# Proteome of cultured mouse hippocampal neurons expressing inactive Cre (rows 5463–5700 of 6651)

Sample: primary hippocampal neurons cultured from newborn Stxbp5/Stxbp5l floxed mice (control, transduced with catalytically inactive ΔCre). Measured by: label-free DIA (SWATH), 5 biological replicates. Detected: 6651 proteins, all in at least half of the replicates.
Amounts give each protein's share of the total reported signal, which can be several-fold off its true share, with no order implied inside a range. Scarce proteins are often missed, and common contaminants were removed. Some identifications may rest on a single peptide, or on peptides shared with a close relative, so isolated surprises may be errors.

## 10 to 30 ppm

| gene | protein id | name |
| --- | --- | --- |
| Aasdhppt | Q9CQF6 | L-aminoadipate-semialdehyde dehydrogenase-phosphopantetheinyl transferase |
| Abhd17c | Q8VCV1 | Alpha/beta hydrolase domain-containing protein 17C |
| Abhd5 | Q9DBL9 | 1-acylglycerol-3-phosphate O-acyltransferase ABHD5 |
| Abracl | Q4KML4 | Costars family protein ABRACL |
| Acot8 | P58137 | Acyl-coenzyme A thioesterase 8 |
| Adarb1 | Q91ZS8 | Double-stranded RNA-specific editase 1 |
| Adgrb2 | Q8CGM1 | Adhesion G protein-coupled receptor B2 |
| Aifm2 | Q8BUE4 | Ferroptosis suppressor protein 1 |
| Akap8 | Q9DBR0 | A-kinase anchor protein 8 |
| Ap5z1 | Q3U829 | AP-5 complex subunit zeta-1 |
| Arap1 | Q4LDD4 | Arf-GAP with Rho-GAP domain, ANK repeat and PH domain-containing protein 1 |
| Arel1 | Q8CHG5 | Apoptosis-resistant E3 ubiquitin protein ligase 1 |
| Arnt2 | Q61324 | Aryl hydrocarbon receptor nuclear translocator 2 |
| Atxn1 | P54254 | Ataxin-1 |
| B3galt6 | Q91Z92 | Beta-1,3-galactosyltransferase 6 |
| Bcam | Q9R069 | Basal cell adhesion molecule |
| Bdnf | P21237 | Neurotrophic factor BDNF precursor form |
| Bltp1 | A2AAE1 | Bridge-like lipid transfer protein family member 1 |
| Bmpr2 | O35607 | Bone morphogenetic protein receptor type-2 |
| Btf3l4 | Q9CQH7 | Transcription factor BTF3 homolog 4 |
| Bysl | O54825 | Bystin |
| C1qtnf5 | Q8K479 | Complement C1q tumor necrosis factor-related protein 5 |
| Cacna1c/Cacna1d | Q01815 | Voltage-dependent L-type calcium channel subunit alpha-1C |
| Cbx8 | Q9QXV1 | Chromobox protein homolog 8 |
| Cc2d1b | Q8BRN9 | Coiled-coil and C2 domain-containing protein 1B |
| Ccdc134 | Q8C7V8 | Coiled-coil domain-containing protein 134 |
| Ccdc136 | Q3TVA9 | Coiled-coil domain-containing protein 136 |
| Cd300ld3 | Q6SJQ5 | CMRF35-like molecule 3 |
| Cdkn1b | P46414 | Cyclin-dependent kinase inhibitor 1B |
| Cggbp1 | Q8BHG9 | CGG triplet repeat-binding protein 1 |
| Clp1 | Q99LI9 | Polyribonucleotide 5'-hydroxyl-kinase Clp1 |
| Cnep1r1 | Q3UJ81 | Nuclear envelope phosphatase-regulatory subunit 1 |
| Commd8 | Q9CZG3 | COMM domain-containing protein 8 |
| Cpne8 | Q9DC53 | Copine-8 |
| Cr1l | Q64735 | Complement component receptor 1-like protein |
| Ctu2 | Q3U308 | Cytoplasmic tRNA 2-thiolation protein 2 |
| Cuedc1 | Q8R3V6 | CUE domain-containing protein 1 |
| Cuta | Q9CQ89 | Protein CutA |
| Cyp4x1 | Q6A152 | Cytochrome P450 4X1 |
| Dcp1a | Q91YD3 | mRNA-decapping enzyme 1A |
| Ddhd2 | Q80Y98 | Triacylglycerol hydrolase DDHD2 |
| Ddx18 | Q8K363 | ATP-dependent RNA helicase DDX18 |
| Ddx56 | Q9D0R4 | Probable ATP-dependent RNA helicase DDX56 |
| Dicer1 | Q8R418 | Endoribonuclease Dicer |
| Dlgap2 | Q8BJ42 | Disks large-associated protein 2 |
| Dnah7c | A0A087WR13 | EF-hand domain-containing protein |
| Dpm3 | Q9D1Q4 | Dolichol-phosphate mannosyltransferase subunit 3 |
| Eepd1 | Q3TGW2 | Endonuclease/exonuclease/phosphatase family domain-containing protein 1 |
| Eif4e2 | Q8BMB3 | Eukaryotic translation initiation factor 4E type 2 |
| Enc1 | O35709 | Ectoderm-neural cortex protein 1 |
| Eral1 | Q9CZU4 | GTPase Era, mitochondrial |
| Erf | P70459 | ETS domain-containing transcription factor ERF |
| Fars2 | Q99M01 | Phenylalanine--tRNA ligase, mitochondrial |
| Fbxo38 | Q8BMI0 | F-box only protein 38 |
| Fbxo42 | Q6PDJ6 | F-box only protein 42 |
| Fbxo45 | Q8K3B1 | F-box/SPRY domain-containing protein 1 |
| Fem1b | Q9Z2G0 | Protein fem-1 homolog B |
| Fmo1 | P50285 | Flavin-containing monooxygenase 1 |
| Ftsj1 | Q8CBC7 | tRNA (cytidine(32)/guanosine(34)-2'-O)-methyltransferase |
| Fundc1 | Q9DB70 | FUN14 domain-containing protein 1 |
| Galns | Q571E4 | N-acetylgalactosamine-6-sulfatase |
| Galnt1 | O08912 | Polypeptide N-acetylgalactosaminyltransferase 1 |
| Glcci1 | Q8K3I9 | Glucocorticoid-induced transcript 1 protein |
| Gnl3 | Q8CI11 | Guanine nucleotide-binding protein-like 3 |
| Golph3 | Q9CRA5 | Golgi phosphoprotein 3 |
| Golph3l/Golph3 | Q8R088 | Golgi phosphoprotein 3-like |
| Gpatch11 | Q3UFS4 | G patch domain-containing protein 11 |
| Gria4 | Q9Z2W8 | Glutamate receptor 4 |
| Gucy1a1 | Q9ERL9 | Guanylate cyclase soluble subunit alpha-1 |
| Hdac8 | Q8VH37 | Histone deacetylase 8 |
| Hectd2 | Q8CDU6 | Probable E3 ubiquitin-protein ligase HECTD2 |
| Hlcs | Q920N2 | Biotin--protein ligase |
| Hspbap1 | Q8BK58 | HSPB1-associated protein 1 |
| Ift27 | Q9D0P8 | Intraflagellar transport protein 27 homolog |
| Ift46 | Q9DB07 | Intraflagellar transport protein 46 homolog |
| Il1rap | Q61730 | Interleukin-1 receptor accessory protein |
| Il6st | Q00560 | Interleukin-6 receptor subunit beta |
| IntS13 | Q8QZV7 | Integrator complex subunit 13 |
| Ints4 | Q8CIM8 | Integrator complex subunit 4 |
| Ipcef1 | Q5DU31 | Interactor protein for cytohesin exchange factors 1 |
| Kbtbd4 | Q8R179 | Kelch repeat and BTB domain-containing protein 4 |
| Kcna5 | Q61762 | Potassium voltage-gated channel subfamily A member 5 |
| Kcna6 | Q61923 | Potassium voltage-gated channel subfamily A member 6 |
| Kcnc3 | Q63959 | Voltage-gated potassium channel KCNC3 |
| Kctd3 | Q8BFX3 | BTB/POZ domain-containing protein KCTD3 |
| Klhdc7a | A2APT9 | Kelch domain-containing protein 7A |
| Kpna2 | P52293 | Importin subunit alpha-1 |
| Krtcap2 | Q5RL79 | Dolichyl-diphosphooligosaccharide--protein glycosyltransferase subunit KCP2 |
| Kti12 | Q9D1R2 | Protein KTI12 homolog |
| Lgals9 | O08573 | Galectin-9 |
| Lgi2 | Q8K4Z0 | Leucine-rich repeat LGI family member 2 |
| Lpin2 | Q99PI5 | Phosphatidate phosphatase LPIN2 |
| Lrch1 | P62046 | Leucine-rich repeat and calponin homology domain-containing protein 1 |
| Maco1 | Q7TQE6 | Macoilin |
| Macrod2 | Q3UYG8 | ADP-ribose glycohydrolase MACROD2 |
| Map9 | Q3TRR0 | Microtubule-associated protein 9 |
| Mapkap1 | Q8BKH7 | Target of rapamycin complex 2 subunit MAPKAP1 |
| Mcm6 | P97311 | DNA replication licensing factor MCM6 |
| Mcub | Q810S1 | Calcium uniporter regulatory subunit MCUb, mitochondrial |
| Med16 | Q6PGF3 | Mediator of RNA polymerase II transcription subunit 16 |
| Med23 | Q80YQ2 | Mediator of RNA polymerase II transcription subunit 23 |
| Med25/Ptov1 | Q8VCB2 | Mediator of RNA polymerase II transcription subunit 25 |
| Mef2a/Mef2d/Mef2c | Q60929 | Myocyte-specific enhancer factor 2A |
| Megf9 | Q8BH27 | Multiple epidermal growth factor-like domains protein 9 |
| Mfsd8 | Q8BH31 | Major facilitator superfamily domain-containing protein 8 |
| Mgat5 | Q8R4G6 | Alpha-1,6-mannosylglycoprotein 6-beta-N-acetylglucosaminyltransferase A |
| MGI:2138299 | Q922M7 | Ashwin |
| MGI:2140466 | Q5EBG8 | Uncharacterized protein C1orf50 homolog |
| Micall1 | Q8BGT6 | MICAL-like protein 1 |
| Mief1 | Q8BGV8 | Mitochondrial dynamics protein MID51 |
| Mkrn3 | Q60764 | E3 ubiquitin-protein ligase makorin-3 |
| Morf4l1 | P60762 | Mortality factor 4-like protein 1 |
| Morn4 | Q6PGF2 | MORN repeat-containing protein 4 |
| Mrpl41 | Q9CQN7 | Large ribosomal subunit protein mL41 |
| Mta3/Mta2 | Q924K8 | Metastasis-associated protein MTA3 |
| Mtmr10 | Q7TPM9 | Myotubularin-related protein 10 |
| Mtmr12 | Q80TA6 | Myotubularin-related protein 12 |
| Mtrf1l | Q8BJU9 | Peptide chain release factor 1-like, mitochondrial |
| Mxra8 | Q9DBV4 | Matrix remodeling-associated protein 8 |
| Nanp | Q9CPT3 | N-acylneuraminate-9-phosphatase |
| Nars2 | Q8BGV0 | Asparaginyl-tRNA synthetase |
| Ndufa3 | Q9CQ91 | NADH dehydrogenase [ubiquinone] 1 alpha subcomplex subunit 3 |
| Nelfb | Q8C4Y3 | Negative elongation factor B |
| Nhlrc3 | Q8CCH2 | NHL repeat-containing protein 3 |
| Nr2f1 | Q60632 | COUP transcription factor 1 |
| Nsun6 | Q7TS68 | tRNA (cytosine(72)-C(5))-methyltransferase NSUN6 |
| Nudt19 | P11930 | Acyl-coenzyme A diphosphatase NUDT19 |
| Nyap1 | Q6PFX7 | Neuronal tyrosine-phosphorylated phosphoinositide-3-kinase adapter 1 |
| Olfr1458 | A0A1L1SSD5 | Olfactory receptor |
| Optn | Q8K3K8 | Optineurin |
| Otud7a | Q8R554 | OTU domain-containing protein 7A |
| P33monox | Q9DBN4 | Putative monooxygenase p33MONOX |
| Pag1 | Q3U1F9 | Phosphoprotein associated with glycosphingolipid-enriched microdomains 1 |
| Pak4 | Q8BTW9 | Serine/threonine-protein kinase PAK 4 |
| Parp9 | Q8CAS9 | Protein mono-ADP-ribosyltransferase PARP9 |
| Patl1 | Q3TC46 | Protein PAT1 homolog 1 |
| Pcdhb8/Pcdhb6 | Q91XZ2 | Protocadherin beta-8 |
| Pcdhga12 | Q91XY7 | Protocadherin gamma A12 |
| Pdp2 | Q504M2 | [Pyruvate dehydrogenase [acetyl-transferring]]-phosphatase 2, mitochondrial |
| Phf3 | B2RQG2 | PHD finger protein 3 |
| Phlpp1 | Q8CHE4 | PH domain leucine-rich repeat-containing protein phosphatase 1 |
| Pigx | Q99LV7 | GPI alpha-1,4-mannosyltransferase I, stabilizing subunit |
| Pik3cd/Pik3cb | O35904 | Phosphatidylinositol 4,5-bisphosphate 3-kinase catalytic subunit delta isoform |
| Poglut2 | Q9JHP7 | Protein O-glucosyltransferase 2 |
| Polr3a | B2RXC6 | DNA-directed RNA polymerase subunit |
| Pom121 | Q8K3Z9 | Nuclear envelope pore membrane protein POM 121 |
| Ppil2 | Q9D787 | RING-type E3 ubiquitin-protein ligase PPIL2 |
| Ppm1k | Q8BXN7 | Protein phosphatase Mn(2+)-dependent 1K |
| Ppp1r14c | Q8R4S0 | Protein phosphatase 1 regulatory subunit 14C |
| Ppp1r3f | Q9JIG4 | Protein phosphatase 1 regulatory subunit 3F |
| Pptc7 | Q6NVE9 | Protein phosphatase PTC7 homolog |
| Prdm8 | Q8BZ97 | PR domain zinc finger protein 8 |
| Prrt3 | Q6PE13 | Proline-rich transmembrane protein 3 |
| Pum3 | Q8BKS9 | Pumilio homolog 3 |
| Pym1 | Q8CHP5 | Partner of Y14 and mago |
| Rbbp5 | Q8BX09 | Retinoblastoma-binding protein 5 |
| Rbck1 | Q9WUB0 | RanBP-type and C3HC4-type zinc finger-containing protein 1 |
| Rbm19 | Q8R3C6 | Probable RNA-binding protein 19 |
| Rbm42 | Q91V81 | RNA-binding protein 42 |
| Rbm6 | S4R1W5 | RNA-binding motif protein 6 |
| Rbms2 | Q8VC70 | RNA-binding motif, single-stranded-interacting protein 2 |
| Rcl1 | Q9JJT0 | RNA 3'-terminal phosphate cyclase-like protein |
| Rcor3/Rcor1 | Q6PGA0 | REST corepressor 3 |
| Rex1bd | Q9CYZ6 | Required for excision 1-B domain-containing protein |
| Rfc4 | Q99J62 | Replication factor C subunit 4 |
| Rgl1 | Q60695 | Ral guanine nucleotide dissociation stimulator-like 1 |
| Rhbdf1 | Q6PIX5 | Inactive rhomboid protein 1 |
| Rnf114 | Q9ET26 | E3 ubiquitin-protein ligase RNF114 |
| Rrs1 | Q9CYH6 | Ribosome biogenesis regulatory protein homolog |
| Rusc2 | Q80U22 | AP-4 complex accessory subunit RUSC2 |
| Sbno1/Sbno2 | Q689Z5 | Protein strawberry notch homolog 1 |
| Scoc | Q78YZ6 | Short coiled-coil protein |
| Sdf4 | Q61112 | 45 kDa calcium-binding protein |
| Sec14l1 | A8Y5H7 | SEC14-like protein 1 |
| Selenoh | Q3UQA7 | Selenoprotein H |
| Selenok | Q9JLJ1 | Selenoprotein K |
| Sgpp1 | Q9JI99 | Sphingosine-1-phosphate phosphatase 1 |
| Slc25a46 | Q9CQS4 | Mitochondrial outer membrane protein SLC25A46 |
| Slc25a53 | A2AF28 | Solute carrier family 25, member 53 |
| Slc35e1 | Q8CD26 | Solute carrier family 35 member E1 |
| Slc37a4 | A0A1L1SUI3 | MFS domain-containing protein |
| Slc39a7 | Q31125 | Zinc transporter SLC39A7 |
| Slc6a9 | P28571 | Sodium- and chloride-dependent glycine transporter 1 |
| Slc7a8 | Q9QXW9 | Large neutral amino acids transporter small subunit 2 |
| Slco1a5/Slco1a4/Slco1a1 | Q91YY5 | Solute carrier organic anion transporter family member 1A5 |
| Slitrk2 | Q810C0 | SLIT and NTRK-like protein 2 |
| Snrnp27 | Q8K194 | U4/U6.U5 small nuclear ribonucleoprotein 27 kDa protein |
| Snx13 | Q6PHS6 | Sorting nexin-13 |
| Snx29 | Q9D3S3 | Sorting nexin-29 |
| Spats2 | Q8K1N4 | Spermatogenesis-associated serine-rich protein 2 |
| St6galnac5 | Q9QYJ1 | Alpha-N-acetylgalactosaminide alpha-2,6-sialyltransferase 5 |
| Stk32c | Q8QZV4 | Serine/threonine-protein kinase 32C |
| Synm | Q70IV5 | Synemin |
| Taf9b/Taf9 | Q6NZA9 | Transcription initiation factor TFIID subunit 9B |
| Taok3 | Q8BYC6 | Serine/threonine-protein kinase TAO3 |
| Tbl3 | Q8C4J7 | Transducin beta-like protein 3 |
| Tcf20 | Q9EPQ8 | Transcription factor 20 |
| Tdg | P56581 | G/T mismatch-specific thymine DNA glycosylase |
| Tdrd7 | Q8K1H1 | Tudor domain-containing protein 7 |
| Tgfb1i1 | Q62219 | Transforming growth factor beta-1-induced transcript 1 protein |
| Thra | P63058 | Thyroid hormone receptor alpha |
| Timm17b | Q9Z0V7 | Mitochondrial import inner membrane translocase subunit Tim17-B |
| Tlcd1 | Q99JT6 | TLC domain-containing protein 1 |
| Tmcc2 | Q80W04 | Transmembrane and coiled-coil domains protein 2 |
| Tmem192 | Q9CXT7 | Transmembrane protein 192 |
| Tmem222 | Q8BVA2 | Transmembrane protein 222 |
| Tmem237 | Q3V0J1 | Transmembrane protein 237 |
| Tmem256 | Q5F285 | Transmembrane protein 256 |
| Trabd | Q99JY4 | TraB domain-containing protein |
| Trmu | Q9DAT5 | Mitochondrial tRNA-specific 2-thiouridylase 1 |
| Tstd3 | Q9D0B5 | Thiosulfate sulfurtransferase/rhodanese-like domain-containing protein 3 |
| Tub | P50586 | Tubby protein |
| Twsg1 | Q9EP52 | Twisted gastrulation protein homolog 1 |
| Uaca | Q8CGB3 | Uveal autoantigen with coiled-coil domains and ankyrin repeats |
| Ube2f | Q9CY34 | NEDD8-conjugating enzyme UBE2F |
| Ubxn2b | Q0KL01 | UBX domain-containing protein 2B |
| Ugt2b17/Ugt2a2/Ugt2a1/… | P17717 | UDP-glucuronosyltransferase 2B17 |
| Upf3b | Q3ULL6 | Smg4_UPF3 domain-containing protein |
| Usp30 | Q3UN04 | Ubiquitin carboxyl-terminal hydrolase 30 |
| Uxs1 | Q91XL3 | UDP-glucuronic acid decarboxylase 1 |
| Vasn | Q9CZT5 | Vasorin |
| Vmp1 | Q99KU0 | Vacuole membrane protein 1 |
| Wdfy3 | Q6VNB8 | WD repeat and FYVE domain-containing protein 3 |
| Wdr59 | Q8C0M0 | GATOR2 complex protein WDR59 |
| Wdr73 | Q9CWR1 | Integrator complex assembly factor WDR73 |
| Wwc2 | Q6NXJ0 | Protein WWC2 |
| Xab2 | Q9DCD2 | Pre-mRNA-splicing factor SYF1 |
| Xrcc1 | Q60596 | DNA repair protein XRCC1 |
| Yif1a | Q91XB7 | Protein YIF1A |
| Zc3h11a | Q6NZF1 | Zinc finger CCCH domain-containing protein 11A |
| Zdhhc3 | Q8R173 | Palmitoyltransferase ZDHHC3 |
| Zdhhc6 | Q9CPV7 | Palmitoyltransferase ZDHHC6 |
| Zfr2 | E9Q5M4 | Zinc finger RNA-binding protein 2 |
| Zhx1 | P70121 | Zinc fingers and homeoboxes protein 1 |
| Zmym2 | Q9CU65 | Zinc finger MYM-type protein 2 |
| Zmynd11 | Q8R5C8 | Zinc finger MYND domain-containing protein 11 |
| Znf346 | Q9R0B7 | Zinc finger protein 346 |
| Znf385a | Q8VD12 | Zinc finger protein 385A |